Mouse liver phospholipids and free fatty acids after four weeks of 10% carbon tetrachloride versus olive oil

Repeated carbon tetrachloride (CCl4) injection is a classic model of chronic liver injury. Radicals generated by cytochrome P450 2E1 peroxidise membrane polyunsaturated lipids, and repeated damage leads to inflammation and fibrosis. Male mice received 10% CCl4 in olive oil intraperitoneally three times a week for four weeks, while controls got olive oil only. Livers were collected 24 hours after the final dose for negative-mode targeted lipidomics.

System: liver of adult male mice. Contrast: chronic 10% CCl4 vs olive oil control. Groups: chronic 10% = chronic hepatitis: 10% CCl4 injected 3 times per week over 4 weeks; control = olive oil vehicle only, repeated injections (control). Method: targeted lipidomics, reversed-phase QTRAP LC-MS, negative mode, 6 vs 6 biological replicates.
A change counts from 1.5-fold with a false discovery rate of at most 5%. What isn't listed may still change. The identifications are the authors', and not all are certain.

Of 406 compounds tested, 77 were higher and 84 lower in “chronic 10%” than in “control”.

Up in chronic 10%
  PG 18:1_20:3: 5.2x, 6/6 agree
  PG 18:1_18:1: 4.5x, 6/6 agree
  PG 18:1_20:5: 4.3x, 6/6 agree
  PG 18:2_20:3: 3.9x, 6/6 agree
  LPI 20:3: 3.8x, 6/6 agree
  PC 18:1/20:2: 3.6x, 6/6 agree
  PI 18:1_18:1: 3.4x, 6/6 agree
  PI 18:0_18:1: 3.2x, 6/6 agree
  PG 18:1_22:4: 3.1x, 6/6 agree
  PC 18:1/18:1: 3.1x, 6/6 agree
  PC 18:1/16:1: 2.9x, 6/6 agree
  PE 18:1/18:1: 2.8x, 6/6 agree
  PS 20:0_20:3: 2.8x, 6/6 agree
  PI 18:0_16:1: 2.8x, 5/6 agree
  PS 20:0_20:2: 2.8x, 6/6 agree
  PG 18:2_22:4: 2.7x, 6/6 agree
  PC 18:1/20:3: 2.7x, 6/6 agree
  PC 18:1_22:4: 2.7x, 6/6 agree
  PG 18:2_20:4: 2.7x, 6/6 agree
  PE P-18:1/20:2: 2.6x, 6/6 agree
  PG 18:1_18:2: 2.5x, 6/6 agree
  PE P-18:1/16:1: 2.5x, 6/6 agree
  PC 16:1/18:1: 2.4x, 6/6 agree
  PE P-18:1/16:0: 2.3x, 6/6 agree
  PE P-18:1/22:5: 2.3x, 6/6 agree
  PI 18:1_20:3: 2.3x, 6/6 agree
  LPI 20:1: 2.3x, 6/6 agree
  PC 18:1_22:5: 2.2x, 6/6 agree
  PE 18:1/16:1: 2.2x, 6/6 agree
  PE 18:1/20:2: 2.2x, 6/6 agree
  PE P-18:1/20:3: 2.2x, 6/6 agree
  PG 20:0_18:1: 2.2x, 6/6 agree
  PC 18:1_20:5: 2.1x, 6/6 agree
  PC 18:0/20:5: 2.1x, 6/6 agree
  PE 16:0/16:0: 2.1x, 6/6 agree
  PS 16:0_18:1: 2.1x, 6/6 agree
  PE P-18:1/18:1: 2x, 6/6 agree
  PC 18:2_22:4: 2x, 6/6 agree
  PG 18:0_20:0: 2x, 6/6 agree
  PE 18:1/22:4: 1.9x, 6/6 agree
  PE 18:0/18:1: 1.9x, 6/6 agree
  PE 18:0/20:2: 1.9x, 6/6 agree
  PE P-16:1/18:1: 1.8x, 6/6 agree
  PG 18:1/16:1: 1.8x, 6/6 agree
  PS 18:0_20:2: 1.8x, 6/6 agree
  PC 18:0/22:5: 1.8x, 6/6 agree
  PC 14:0/22:4: 1.8x, 6/6 agree
  PS 20:0_16:1: 1.8x, 6/6 agree
  PE P-18:0/16:0: 1.8x, 6/6 agree
  LPC 18:1: 1.8x, 6/6 agree
  PG 18:1_18:3: 1.7x, 5/5 agree
  PC 18:0/16:1: 1.7x, 6/6 agree
  PE O-16:0/20:2: 1.7x, 6/6 agree
  PC 18:0/20:3: 1.7x, 6/6 agree
  PG 18:1_22:6: 1.7x, 6/6 agree
  PE P-16:0/20:2: 1.7x, 6/6 agree
  PC 16:0/20:2: 1.7x, 6/6 agree
  PE O-16:0/18:1: 1.6x, 6/6 agree
  PE P-18:1/22:6: 1.6x, 5/5 agree
  LPC 14:0: 1.6x, 5/5 agree
  PA 18:0/20:3: 1.6x, 6/6 agree
  PG 18:2_22:5: 1.6x, 6/6 agree
  PC 16:0/22:4: 1.6x, 6/6 agree
  PE 18:0/16:1: 1.6x, 6/6 agree
  PC 18:0/22:4: 1.6x, 6/6 agree
  PE P-18:1/22:4: 1.6x, 6/6 agree
  PC 18:0/20:2: 1.6x, 6/6 agree
  PE 14:0/18:1: 1.6x, 6/6 agree
  PE P-18:1/20:4: 1.6x, 6/6 agree
  PA 18:0/20:2: 1.6x, 6/6 agree
  LPE 22:4: 1.5x, 6/6 agree
  PE 18:1/20:3: 1.5x, 6/6 agree
  PC 16:0/20:5: 1.5x, 6/6 agree
  PC 18:2_20:2: 1.5x, 6/6 agree
  PE P-18:0/18:1: 1.5x, 6/6 agree
  PA 18:1/16:1: 1.5x, 6/6 agree
  PC 16:0/20:3: 1.5x, 6/6 agree

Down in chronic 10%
  PI 20:0_20:4: 6.8x, 6/6 agree
  PE 18:2/18:3: 6.6x, 6/6 agree
  PC 20:0_20:4: 6.3x, 6/6 agree
  LPE 20:0: 6.3x, 6/6 agree
  PS 18:2_16:1: 4.9x, 6/6 agree
  PE 18:2/18:2: 4.3x, 6/6 agree
  PS 14:0_18:2: 3.9x, 6/6 agree
  PG 16:0_20:1: 3.9x, 6/6 agree
  FA 14:1: 3.8x, 4/4 agree
  PE O-18:0/18:2: 3.8x, 6/6 agree
  PC 20:0_22:6: 3.8x, 6/6 agree
  PE O-16:0/18:2: 3.7x, 6/6 agree
  PI 16:0_18:2: 3.6x, 6/6 agree
  PS 16:0_20:4: 3.6x, 6/6 agree
  PE 16:0/18:3: 3.6x, 6/6 agree
  LPC 20:0: 3.5x, 6/6 agree
  PC 18:2_18:3: 3.3x, 6/6 agree
  PE O-18:0/20:4: 3.2x, 6/6 agree
  PE 18:2/20:4: 3.1x, 6/6 agree
  PS 14:0_20:4: 3.1x, 6/6 agree
  LPE 18:3: 3.1x, 6/6 agree
  PG 14:0_18:2: 3.1x, 6/6 agree
  PC 20:0_20:3: 3.1x, 6/6 agree
  PS 18:2_18:3: 3x, 6/6 agree
  PS 18:0_18:3: 3x, 6/6 agree
  PE 16:0/18:2: 2.7x, 6/6 agree
  PS 18:0_20:4: 2.6x, 6/6 agree
  LPC 18:3: 2.6x, 6/6 agree
  PI 14:0_20:4: 2.5x, 6/6 agree
  PG 16:0_18:2: 2.5x, 6/6 agree
  PE 18:0/18:3: 2.4x, 6/6 agree
  PI 14:0_18:2: 2.4x, 6/6 agree
  PG 18:0_18:2: 2.4x, 6/6 agree
  PC 18:2_20:4: 2.4x, 6/6 agree
  PS 16:0_22:6: 2.4x, 6/6 agree
  PG 14:0_22:5: 2.4x, 6/6 agree
  PI 16:0_22:6: 2.3x, 6/6 agree
  PI 16:0_18:3: 2.3x, 6/6 agree
  PG 16:0_20:2: 2.2x, 6/6 agree
  PI 16:0_20:4: 2.2x, 6/6 agree
  LPE 20:4: 2.2x, 5/5 agree
  PC 18:2_18:2: 2.2x, 6/6 agree
  PC 16:0/18:3: 2.1x, 6/6 agree
  LPS 18:2: 2.1x, 6/6 agree
  PI 18:2_18:2: 2.1x, 6/6 agree
  LPE 18:2: 2.1x, 6/6 agree
  PC 20:0_18:1: 2x, 6/6 agree
  LPC 18:2: 2x, 6/6 agree
  LPE 16:0: 2x, 6/6 agree
  PG 14:0_20:5: 2x, 6/6 agree
  PG 18:2_16:1: 2x, 6/6 agree
  PE O-18:0/22:6: 2x, 6/6 agree
  LPS 16:0: 1.9x, 6/6 agree
  PG 16:0_20:4: 1.9x, 6/6 agree
  PE 18:0/18:2: 1.9x, 6/6 agree
  PG 14:0_20:4: 1.9x, 6/6 agree
  PE 18:0/20:4: 1.9x, 6/6 agree
  PS 18:1_22:6: 1.9x, 6/6 agree
  PG 16:0_20:5: 1.9x, 6/6 agree
  PS 18:0_18:2: 1.9x, 6/6 agree
  PE 18:2/22:6: 1.9x, 6/6 agree
  PI 16:0_22:5: 1.8x, 6/6 agree
  PG 18:0_18:0: 1.8x, 6/6 agree
  PE O-18:0/20:1: 1.8x, 5/6 agree
  LPC 20:4: 1.8x, 6/6 agree
  PE 16:0/20:4: 1.8x, 6/6 agree
  PS 18:1_18:2: 1.8x, 6/6 agree
  FA 18:3: 1.7x, 6/6 agree
  PE 16:0/20:5: 1.7x, 6/6 agree
  PE 18:2/16:1: 1.7x, 6/6 agree
  PE 18:0/20:5: 1.7x, 6/6 agree
  PI 18:0_20:4: 1.7x, 6/6 agree
  PG 14:0_22:6: 1.6x, 6/6 agree
  PE 18:1/18:3: 1.6x, 6/6 agree
  PI 18:2_20:1: 1.6x, 6/6 agree
  PG 18:0_20:2: 1.6x, 6/6 agree
  LPE 18:0: 1.6x, 5/6 agree
  PE 16:0/22:6: 1.6x, 6/6 agree
  LPS 18:0: 1.6x, 5/6 agree
  PE O-18:0/20:3: 1.6x, 6/6 agree
  PA 20:0/22:6: 1.6x, 6/6 agree
  PS 18:2_18:2: 1.5x, 6/6 agree
  PI 18:1/18:2: 1.5x, 6/6 agree
  LPE 20:5: 1.5x, 6/6 agree

Phospholipids with oleate (18:1) chains rise across the PG, PI, PC and plasmalogen PE classes. Many species containing linoleate, linolenate or arachidonate fall; for example, PE 18:2/18:3 and PE 18:2/18:2 drop several-fold. Phosphatidylglycerols are especially prominent among the increases.